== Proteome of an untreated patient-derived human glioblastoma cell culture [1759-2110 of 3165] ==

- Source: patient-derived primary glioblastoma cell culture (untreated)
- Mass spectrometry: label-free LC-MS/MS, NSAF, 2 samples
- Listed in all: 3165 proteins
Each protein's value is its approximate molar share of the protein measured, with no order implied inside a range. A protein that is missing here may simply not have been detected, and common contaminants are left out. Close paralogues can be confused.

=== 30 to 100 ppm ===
- ABCB6, ATP-binding cassette sub-family B member 6 [Q9NP58]
- ABCE1, ATP-binding cassette sub-family E member 1 [P61221]
- ACAT2, Acetyl-CoA acetyltransferase, cytosolic [Q9BWD1]
- ACIN1, Apoptotic chromatin condensation inducer in the nucleus [Q9UKV3]
- ACP2, Lysosomal acid phosphatase [P11117]
- ACP6, Lysophosphatidic acid phosphatase type 6 [Q9NPH0]
- ACSF2, Medium-chain acyl-CoA ligase ACSF2, mitochondrial [Q96CM8]
- ACTN2, Alpha-actinin-2 [P35609]
- ADD1, Alpha-adducin [P35611]
- AGA, N(4)-(beta-N-acetylglucosaminyl)-L-asparaginase [P20933]
- AHCYL2, Adenosylhomocysteinase 3 [Q96HN2]
- AK1, Adenylate kinase isoenzyme 1 [P00568]
- AK4, Adenylate kinase 4, mitochondrial [P27144]
- AKAP8, A-kinase anchor protein 8 [O43823]
- AKR1B10, Aldo-keto reductase family 1 member B10 [O60218]
- AKR1C3, Aldo-keto reductase family 1 member C3 [P42330]
- ALDH4A1, Delta-1-pyrroline-5-carboxylate dehydrogenase, mitochondrial [P30038]
- ALKBH5, RNA demethylase ALKBH5 [Q6P6C2]
- ANKFY1, Rabankyrin-5 [Q9P2R3]
- AP1B1, AP-1 complex subunit beta-1 [Q10567]
- AP1M1, AP-1 complex subunit mu-1 [Q9BXS5]
- AP2A2, AP-2 complex subunit alpha-2 [O94973]
- APOL2, Apolipoprotein L2 [Q9BQE5]
- ARFIP1, Arfaptin-1 [P53367]
- ARMC1, Armadillo repeat-containing protein 1 [Q9NVT9]
- ARMCX1, Armadillo repeat-containing X-linked protein 1 [Q9P291]
- ASH2L, Set1/Ash2 histone methyltransferase complex subunit ASH2 [Q9UBL3]
- ATL2, Atlastin-2 [Q8NHH9]
- ATPAF1, ATP synthase mitochondrial F1 complex assembly factor 1 [Q5TC12]
- ATXN2L, Ataxin-2-like protein [Q8WWM7]
- B3GAT3, Galactosylgalactosylxylosylprotein 3-beta-glucuronosyltransferase 3 [O94766]
- BAG3, BAG family molecular chaperone regulator 3 [O95817]
- BAG6, Large proline-rich protein BAG6 [P46379]
- BCAM, Basal cell adhesion molecule [P50895]
- BCKDHB, 2-oxoisovalerate dehydrogenase subunit beta, mitochondrial [P21953]
- BCKDK, Branched-chain alpha-ketoacid dehydrogenase kinase [O14874]
- BCL2L2, Bcl-2-like protein 2 [Q92843]
- BORCS6, BLOC-1-related complex subunit 6 [Q96GS4]
- BTF3, Transcription factor BTF3 [P20290]
- BUD31, Protein BUD31 homolog [P41223]
- C8orf33, UPF0488 protein C8orf33 [Q9H7E9]
- CADM3, Cell adhesion molecule 3 [Q8N126]
- CALCRL, Calcitonin gene-related peptide type 1 receptor [Q16602]
- CAMK2G, Calcium/calmodulin-dependent protein kinase type II subunit gamma [Q13555]
- CAP2, Adenylyl cyclase-associated protein 2 [P40123]
- CBFB, Core-binding factor subunit beta [Q13951]
- CCDC90B, Coiled-coil domain-containing protein 90B, mitochondrial [Q9GZT6]
- CD2BP2, CD2 antigen cytoplasmic tail-binding protein 2 [O95400]
- CD47, Leukocyte surface antigen CD47 [Q08722]
- CD99L2, CD99 antigen-like protein 2 [Q8TCZ2]
- CDKN2AIP, CDKN2A-interacting protein [Q9NXV6]
- CERS2, Ceramide synthase 2 [Q96G23]
- CETN2, Centrin-2 [P41208]
- CFI, Complement factor I [P05156]
- CHCHD2P9, Putative coiled-coil-helix-coiled-coil-helix domain-containing protein CHCHD2P9, mitochondrial [Q5T1J5]
- CHID1, Chitinase domain-containing protein 1 [Q9BWS9]
- CHMP4B, Charged multivesicular body protein 4b [Q9H444]
- CHMP5, Charged multivesicular body protein 5 [Q9NZZ3]
- CHMP6, Charged multivesicular body protein 6 [Q96FZ7]
- CHORDC1, Cysteine and histidine-rich domain-containing protein 1 [Q9UHD1]
- CLCN7, H(+)/Cl(-) exchange transporter 7 [P51798]
- CLIP2, CAP-Gly domain-containing linker protein 2 [Q9UDT6]
- CLPTM1L, Lipid scramblase CLPTM1L [Q96KA5]
- CNN1, Calponin-1 [P51911]
- CNPY3, Protein canopy homolog 3 [Q9BT09]
- COPS7A, COP9 signalosome complex subunit 7a [Q9UBW8]
- COPS7B, COP9 signalosome complex subunit 7b [Q9H9Q2]
- CRELD2, Protein disulfide isomerase CRELD2 [Q6UXH1]
- CSNK1A1, Casein kinase I isoform alpha [P48729]
- CSNK2A1, Casein kinase II subunit alpha [P68400]
- CSTF1, Cleavage stimulation factor subunit 1 [Q05048]
- CSTF2, Cleavage stimulation factor subunit 2 [P33240]
- CSTF3, Cleavage stimulation factor subunit 3 [Q12996]
- CTNNBL1, Beta-catenin-like protein 1 [Q8WYA6]
- CUL4B, Cullin-4B [Q13620]
- CUSTOS, Protein CUSTOS [Q96C57]
- DCAKD, Dephospho-CoA kinase domain-containing protein [Q8WVC6]
- DDAH2, Putative hydrolase DDAH2 [O95865]
- DDX18, ATP-dependent RNA helicase DDX18 [Q9NVP1]
- DDX21, Nucleolar RNA helicase 2 [Q9NR30]
- DDX42, ATP-dependent RNA helicase DDX42 [Q86XP3]
- DDX46, Probable ATP-dependent RNA helicase DDX46 [Q7L014]
- DEGS1, Sphingolipid delta(4)-desaturase DES1 [O15121]
- DHCR24, Delta(24)-sterol reductase [Q15392]
- DHCR7, 7-dehydrocholesterol reductase [Q9UBM7]
- DHRS1, Dehydrogenase/reductase SDR family member 1 [Q96LJ7]
- DNAJC10, DnaJ homolog subfamily C member 10 [Q8IXB1]
- DNAJC7, DnaJ homolog subfamily C member 7 [Q99615]
- DPY19L1, Protein C-mannosyl-transferase DPY19L1 [Q2PZI1]
- ECE1, Endothelin-converting enzyme 1 [P42892]
- EEF1A2, Elongation factor 1-alpha 2 [Q05639]
- EIF2A, Eukaryotic translation initiation factor 2A [Q9BY44]
- EIF4A2, Eukaryotic initiation factor 4A-II [Q14240]
- ELAC2, Zinc phosphodiesterase ELAC protein 2 [Q9BQ52]
- ELOVL1, Very long chain fatty acid elongase 1 [Q9BW60]
- ELOVL5, Very long chain fatty acid elongase 5 [Q9NYP7]
- EMC2, ER membrane protein complex subunit 2 [Q15006]
- ENOPH1, Enolase-phosphatase E1 [Q9UHY7]
- ENSA, Alpha-endosulfine [O43768]
- EPB41L1, Band 4.1-like protein 1 [Q9H4G0]
- ERBIN, Erbin [Q96RT1]
- ERGIC2, Endoplasmic reticulum-Golgi intermediate compartment protein 2 [Q96RQ1]
- ERLEC1, Endoplasmic reticulum lectin 1 [Q96DZ1]
- EXOC4, Exocyst complex component 4 [Q96A65]
- EXOSC4, Exosome complex component RRP41 [Q9NPD3]
- FAM98A, Protein FAM98A [Q8NCA5]
- FASTKD2, FAST kinase domain-containing protein 2, mitochondrial [Q9NYY8]
- FDFT1, Squalene synthase [P37268]
- FDPS, Farnesyl pyrophosphate synthase [P14324]
- FLOT2, Flotillin-2 [Q14254]
- FMR1, Fragile X messenger ribonucleoprotein 1 [Q06787]
- FTSJ3, pre-rRNA 2'-O-ribose RNA methyltransferase FTSJ3 [Q8IY81]
- GALNS, N-acetylgalactosamine-6-sulfatase [P34059]
- GALNT7, N-acetylgalactosaminyltransferase 7 [Q86SF2]
- GAR1, H/ACA ribonucleoprotein complex subunit 1 [Q9NY12]
- GID8, Glucose-induced degradation protein 8 homolog [Q9NWU2]
- GLIPR1, Glioma pathogenesis-related protein 1 [P48060]
- GNAS, Guanine nucleotide-binding protein G(s) subunit alpha isoforms XLas [Q5JWF2]
- GNB4, Guanine nucleotide-binding protein subunit beta-4 [Q9HAV0]
- GNG3, Guanine nucleotide-binding protein G(I)/G(S)/G(O) subunit gamma-3 [P63215]
- GNPDA1, Glucosamine-6-phosphate deaminase 1 [P46926]
- GRWD1, Glutamate-rich WD repeat-containing protein 1 [Q9BQ67]
- GSPT1, Eukaryotic peptide chain release factor GTP-binding subunit ERF3A [P15170]
- GSTM3, Glutathione S-transferase Mu 3 [P21266]
- H1-1, Histone H1.1 [Q02539]
- H6PD, GDH/6PGL endoplasmic bifunctional protein [O95479]
- HCFC1, Host cell factor 1 [P51610]
- HDAC1, Histone deacetylase 1 [Q13547]
- HDGFL2, Hepatoma-derived growth factor-related protein 2 [Q7Z4V5]
- HEBP1, Heme-binding protein 1 [Q9NRV9]
- HEXIM1, Protein HEXIM1 [O94992]
- HIGD1A, HIG1 domain family member 1A, mitochondrial [Q9Y241]
- HLA-E, HLA class I histocompatibility antigen, alpha chain E [P13747]
- HOMER3, Homer protein homolog 3 [Q9NSC5]
- HSPB6, Heat shock protein beta-6 [O14558]
- HTRA1, Serine protease HTRA1 [Q92743]
- ICMT, Protein-S-isoprenylcysteine O-methyltransferase [O60725]
- IGFBP3, Insulin-like growth factor-binding protein 3 [P17936]
- IK, Protein Red [Q13123]
- ILK, Scaffold protein ILK [Q13418]
- IRF2BP2, Interferon regulatory factor 2-binding protein 2 [Q7Z5L9]
- IRF2BPL, Probable E3 ubiquitin-protein ligase IRF2BPL [Q9H1B7]
- IRGQ, Immunity-related GTPase family Q protein [Q8WZA9]
- ISCU, Iron-sulfur cluster assembly enzyme ISCU [Q9H1K1]
- ITGA7, Integrin alpha-7 [Q13683]
- ITGB5, Integrin beta-5 [P18084]
- ITPA, Inosine triphosphate pyrophosphatase [Q9BY32]
- JUP, Junction plakoglobin [P14923]
- KCTD12, BTB/POZ domain-containing protein KCTD12 [Q96CX2]
- KHDRBS3, KH domain-containing, RNA-binding, signal transduction-associated protein 3 [O75525]
- KIF5C, Kinesin heavy chain isoform 5C [O60282]
- KLC1, Kinesin light chain 1 [Q07866]
- LARP1, La-related protein 1 [Q6PKG0]
- LARP7, La-related protein 7 [Q4G0J3]
- LARS2, Leucine--tRNA ligase, mitochondrial [Q15031]
- LEMD3, Inner nuclear membrane protein Man1 [Q9Y2U8]
- LMAN2L, VIP36-like protein [Q9H0V9]
- LNPK, Endoplasmic reticulum junction formation protein lunapark [Q9C0E8]
- LPCAT2, Lysophosphatidylcholine acyltransferase 2 [Q7L5N7]
- LPGAT1, Acyl-CoA:lysophosphatidylglycerol acyltransferase 1 [Q92604]
- LSAMP, Limbic system-associated membrane protein [Q13449]
- LYPLA1, Acyl-protein thioesterase 1 [O75608]
- MAGT1, Dolichyl-diphosphooligosaccharide--protein glycosyltransferase subunit MAGT1 [Q9H0U3]
- MAN1B1, Endoplasmic reticulum mannosyl-oligosaccharide 1,2-alpha-mannosidase [Q9UKM7]
- MAPK3, Mitogen-activated protein kinase 3 [P27361]
- MAT2B, Methionine adenosyltransferase 2 subunit beta [Q9NZL9]
- MCM2, DNA replication licensing factor MCM2 [P49736]
- MCM6, DNA replication licensing factor MCM6 [Q14566]
- MCU, Calcium uniporter protein, mitochondrial [Q8NE86]
- MEAK7, MTOR-associated protein MEAK7 [Q6P9B6]
- MFN2, Mitofusin-2 [O95140]
- MIPEP, Mitochondrial intermediate peptidase [Q99797]
- MLF2, Myeloid leukemia factor 2 [Q15773]
- MPRIP, Myosin phosphatase Rho-interacting protein [Q6WCQ1]
- MPZL1, Myelin protein zero-like protein 1 [O95297]
- MRGBP, MRG/MORF4L-binding protein [Q9NV56]
- MRPL11, Large ribosomal subunit protein uL11m [Q9Y3B7]
- MRPL16, Large ribosomal subunit protein uL16m [Q9NX20]
- MRPL18, Large ribosomal subunit protein uL18m [Q9H0U6]
- MRPL19, Large ribosomal subunit protein bL19m [P49406]
- MRPL3, Large ribosomal subunit protein uL3m [P09001]
- MRPL37, Large ribosomal subunit protein mL37 [Q9BZE1]
- MRPL38, Large ribosomal subunit protein mL38 [Q96DV4]
- MRPL45, Large ribosomal subunit protein mL45 [Q9BRJ2]
- MRPL47, Large ribosomal subunit protein uL29m [Q9HD33]
- MRPL48, Large ribosomal subunit protein mL48 [Q96GC5]
- MRPL9, Large ribosomal subunit protein bL9m [Q9BYD2]
- MRPS26, Small ribosomal subunit protein mS26 [Q9BYN8]
- MT-ND1, NADH-ubiquinone oxidoreductase chain 1 [P03886]
- MTREX, Exosome RNA helicase MTR4 [P42285]
- NADK2, NAD kinase 2, mitochondrial [Q4G0N4]
- NAGK, N-acetyl-D-glucosamine kinase [Q9UJ70]
- NAPB, Beta-soluble NSF attachment protein [Q9H115]
- NAPG, Gamma-soluble NSF attachment protein [Q99747]
- NAXD, ATP-dependent (S)-NAD(P)H-hydrate dehydratase [Q8IW45]
- NAXE, NAD(P)H-hydrate epimerase [Q8NCW5]
- NCBP1, Nuclear cap-binding protein subunit 1 [Q09161]
- NDRG1, Protein NDRG1 [Q92597]
- NECAP2, Adaptin ear-binding coat-associated protein 2 [Q9NVZ3]
- NECTIN2, Nectin-2 [Q92692]
- NELFE, Negative elongation factor E [P18615]
- NFIB, Nuclear factor 1 B-type [O00712]
- NIBAN2, Protein Niban 2 [Q96TA1]
- NIT2, Omega-amidase NIT2 [Q9NQR4]
- NMNAT1, Nicotinamide/nicotinic acid mononucleotide adenylyltransferase 1 [Q9HAN9]
- NPC1, NPC intracellular cholesterol transporter 1 [O15118]
- NPLOC4, Nuclear protein localization protein 4 homolog [Q8TAT6]
- NSUN2, RNA cytosine C(5)-methyltransferase NSUN2 [Q08J23]
- NT5DC2, 5'-nucleotidase domain-containing protein 2 [Q9H857]
- NT5DC3, 5'-nucleotidase domain-containing protein 3 [Q86UY8]
- NTPCR, Cancer-related nucleoside-triphosphatase [Q9BSD7]
- NUDC, Nuclear migration protein nudC [Q9Y266]
- NUDT19, Acyl-coenzyme A diphosphatase NUDT19 [A8MXV4]
- NUP133, Nuclear pore complex protein Nup133 [Q8WUM0]
- NUP153, Nuclear pore complex protein Nup153 [P49790]
- NUP205, Nuclear pore complex protein Nup205 [Q92621]
- NUP214, Nuclear pore complex protein Nup214 [P35658]
- NUP50, Nuclear pore complex protein Nup50 [Q9UKX7]
- NUP88, Nuclear pore complex protein Nup88 [Q99567]
- NUP98, Nuclear pore complex protein Nup98-Nup96 [P52948]
- NXF1, Nuclear RNA export factor 1 [Q9UBU9]
- OSTM1, Osteopetrosis-associated transmembrane protein 1 [Q86WC4]
- OVCA2, Esterase OVCA2 [Q8WZ82]
- P3H3, Prolyl 3-hydroxylase 3 [Q8IVL6]
- PAFAH1B3, Platelet-activating factor acetylhydrolase IB subunit alpha1 [Q15102]
- PALM, Paralemmin-1 [O75781]
- PARS2, Probable proline--tRNA ligase, mitochondrial [Q7L3T8]
- PCYT1A, Choline-phosphate cytidylyltransferase A [P49585]
- PDLIM7, PDZ and LIM domain protein 7 [Q9NR12]
- PDS5A, Sister chromatid cohesion protein PDS5 homolog A [Q29RF7]
- PFKL, ATP-dependent 6-phosphofructokinase, liver type [P17858]
- PFKM, ATP-dependent 6-phosphofructokinase, muscle type [P08237]
- PICALM, Phosphatidylinositol-binding clathrin assembly protein [Q13492]
- PIGK, GPI-anchor transamidase [Q92643]
- PIP4P2, Type 2 phosphatidylinositol 4,5-bisphosphate 4-phosphatase [Q8N4L2]
- PLA2G15, Lysosomal phospholipase A and acyltransferase [Q8NCC3]
- PLAA, Phospholipase A-2-activating protein [Q9Y263]
- PLPP1, Phospholipid phosphatase 1 [O14494]
- PLS1, Plastin-1 [Q14651]
- POLDIP3, Polymerase delta-interacting protein 3 [Q9BY77]
- PPA1, Inorganic pyrophosphatase [Q15181]
- PPIG, Peptidyl-prolyl cis-trans isomerase G [Q13427]
- PPM1G, Protein phosphatase 1G [O15355]
- PPME1, Protein phosphatase methylesterase 1 [Q9Y570]
- PPOX, Protoporphyrinogen oxidase [P50336]
- PPP1R9B, Neurabin-2 [Q96SB3]
- PPP3CA, Protein phosphatase 3 catalytic subunit alpha [Q08209]
- PPP6C, Serine/threonine-protein phosphatase 6 catalytic subunit [O00743]
- PRKAB1, 5'-AMP-activated protein kinase subunit beta-1 [Q9Y478]
- PRMT8, Protein arginine N-methyltransferase 8 [Q9NR22]
- PRPF31, U4/U6 small nuclear ribonucleoprotein Prp31 [Q8WWY3]
- PSMA7, Proteasome subunit alpha type-7 [O14818]
- PSMB6, Proteasome subunit beta type-6 [P28072]
- PTN, Pleiotrophin [P21246]
- PTPMT1, Phosphatidylglycerophosphatase and protein-tyrosine phosphatase 1 [Q8WUK0]
- PUM3, Pumilio homolog 3 [Q15397]
- PYCR1, Pyrroline-5-carboxylate reductase 1, mitochondrial [P32322]
- PYCR2, Pyrroline-5-carboxylate reductase 2 [Q96C36]
- PYGM, Glycogen phosphorylase, muscle form [P11217]
- RAB6B, Ras-related protein Rab-6B [Q9NRW1]
- RAB8B, Ras-related protein Rab-8B [Q92930]
- RAB9A, Ras-related protein Rab-9A [P51151]
- RABL3, Rab-like protein 3 [Q5HYI8]
- RAD21, Double-strand-break repair protein rad21 homolog [O60216]
- RANBP2, E3 SUMO-protein ligase RanBP2 [P49792]
- RAVER1, Ribonucleoprotein PTB-binding 1 [Q8IY67]
- RBM10, RNA-binding protein 10 [P98175]
- RCN3, Reticulocalbin-3 [Q96D15]
- RPA2, Replication protein A 32 kDa subunit [P15927]
- RPF2, Ribosome production factor 2 homolog [Q9H7B2]
- RPP30, Ribonuclease P protein subunit p30 [P78346]
- RPRD1B, Regulation of nuclear pre-mRNA domain-containing protein 1B [Q9NQG5]
- RRAGA, Ras-related GTP-binding protein A [Q7L523]
- RSF1, Remodeling and spacing factor 1 [Q96T23]
- RUFY1, RUN and FYVE domain-containing protein 1 [Q96T51]
- RUSF1, RUS family member 1 [Q96GQ5]
- SARS2, Serine--tRNA ligase, mitochondrial [Q9NP81]
- SCAMP4, Secretory carrier-associated membrane protein 4 [Q969E2]
- SCD5, Stearoyl-CoA desaturase 5 [Q86SK9]
- SCO1, Protein SCO1 homolog, mitochondrial [O75880]
- SCRIB, Protein scribble homolog [Q14160]
- SDCBP, Syntenin-1 [O00560]
- SEC31A, Protein transport protein Sec31A [O94979]
- SEC62, Translocation protein SEC62 [Q99442]
- SEH1L, Nucleoporin SEH1 [Q96EE3]
- SEL1L, Protein sel-1 homolog 1 [Q9UBV2]
- SF3B4, Splicing factor 3B subunit 4 [Q15427]
- SH3GL1, Endophilin-A2 [Q99961]
- SLC1A5, Neutral amino acid transporter B(0) [Q15758]
- SLC25A18, Mitochondrial glutamate carrier 2 [Q9H1K4]
- SLC25A25, Mitochondrial adenyl nucleotide antiporter SLC25A25 [Q6KCM7]
- SLC27A4, Long-chain fatty acid transport protein 4 [Q6P1M0]
- SLC35B2, Adenosine 3'-phospho 5'-phosphosulfate transporter 1 [Q8TB61]
- SLC35F6, Solute carrier family 35 member F6 [Q8N357]
- SLC39A7, Zinc transporter SLC39A7 [Q92504]
- SLC7A11, Cystine/glutamate transporter [Q9UPY5]
- SMAP, Small acidic protein [O00193]
- SMARCB1, SWI/SNF-related matrix-associated actin-dependent regulator of chromatin subfamily B member 1 [Q12824]
- SMARCC1, SWI/SNF complex subunit SMARCC1 [Q92922]
- SMC1A, Structural maintenance of chromosomes protein 1A [Q14683]
- SNTB2, Beta-2-syntrophin [Q13425]
- SNX6, Sorting nexin-6 [Q9UNH7]
- SON, Protein SON [P18583]
- SPRYD7, SPRY domain-containing protein 7 [Q5W111]
- SRP54, Signal recognition particle subunit SRP54 [P61011]
- SRP72, Signal recognition particle subunit SRP72 [O76094]
- SRSF4, Serine/arginine-rich splicing factor 4 [Q08170]
- STAT1, Signal transducer and activator of transcription 1-alpha/beta [P42224]
- STX16, Syntaxin-16 [O14662]
- STX5, Syntaxin-5 [Q13190]
- STX8, Syntaxin-8 [Q9UNK0]
- SUGT1, Protein SGT1 homolog [Q9Y2Z0]
- SYNJ2BP, Synaptojanin-2-binding protein [P57105]
- TACO1, Translational activator of cytochrome c oxidase 1 [Q9BSH4]
- TAF15, TATA-binding protein-associated factor 2N [Q92804]
- TAP1, Antigen peptide transporter 1 [Q03518]
- TARS1, Threonine--tRNA ligase 1, cytoplasmic [P26639]
- TEX264, Testis-expressed protein 264 [Q9Y6I9]
- TFAM, Transcription factor A, mitochondrial [Q00059]
- TGOLN2, Trans-Golgi network integral membrane protein 2 [O43493]
- THEM6, Protein THEM6 [Q8WUY1]
- TIMP2, Metalloproteinase inhibitor 2 [P16035]
- TM9SF4, Transmembrane 9 superfamily member 4 [Q92544]
- TMED1, Transmembrane emp24 domain-containing protein 1 [Q13445]
- TMEM11, Transmembrane protein 11, mitochondrial [P17152]
- TMEM115, Transmembrane protein 115 [Q12893]
- TMEM126A, Transmembrane protein 126A [Q9H061]
- TMEM70, Transmembrane protein 70, mitochondrial [Q9BUB7]
- TMEM87A, Transmembrane protein 87A [Q8NBN3]
- TMX4, Thioredoxin-related transmembrane protein 4 [Q9H1E5]
- TNPO3, Transportin-3 [Q9Y5L0]
- TOM1L2, TOM1-like protein 2 [Q6ZVM7]
- TOP2B, DNA topoisomerase 2-beta [Q02880]
- TPP2, Tripeptidyl-peptidase 2 [P29144]
- TRIP6, Thyroid receptor-interacting protein 6 [Q15654]
- TUBA4A, Tubulin alpha-4A chain [P68366]
- UBE2H, Ubiquitin-conjugating enzyme E2 H [P62256]
- UBE2K, Ubiquitin-conjugating enzyme E2 K [P61086]
- UBE2M, NEDD8-conjugating enzyme Ubc12 [P61081]
- UBE2N, Ubiquitin-conjugating enzyme E2 N [P61088]
- UBE4A, Ubiquitin conjugation factor E4 A [Q14139]
- UGP2, UTP--glucose-1-phosphate uridylyltransferase [Q16851]
- UTP18, U3 small nucleolar RNA-associated protein 18 homolog [Q9Y5J1]
- VKORC1L1, Vitamin K epoxide reductase complex subunit 1-like protein 1 [Q8N0U8]
- WBP11, WW domain-binding protein 11 [Q9Y2W2]
- WDR12, Ribosome biogenesis protein WDR12 [Q9GZL7]
- WDR5, WD repeat-containing protein 5 [P61964]
- YBX3, Y-box-binding protein 3 [P16989]
- YIPF5, Protein YIPF5 [Q969M3]
- ZC3H18, Zinc finger CCCH domain-containing protein 18 [Q86VM9]
- ZRANB2, Zinc finger Ran-binding domain-containing protein 2 [O95218]
- ZW10, Centromere/kinetochore protein zw10 homolog [O43264]